## Mus musculus Igsf5 (Immunoglobulin superfamily member 5)

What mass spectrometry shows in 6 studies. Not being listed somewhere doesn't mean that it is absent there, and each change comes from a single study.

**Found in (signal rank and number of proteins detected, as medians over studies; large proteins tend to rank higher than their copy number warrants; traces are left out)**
  lens fiber cells	rank 940 of 2300 (1 study)
  kidney tubules	rank 3500 of 6600 (1 study)
  hepatoma cells	rank 4400 of 8600 (1 study)
  podocytes	rank 4400 of 7400 (1 study)
  colon epithelial cells	rank 4900 of 7300 (2 studies, 4500 to 5300)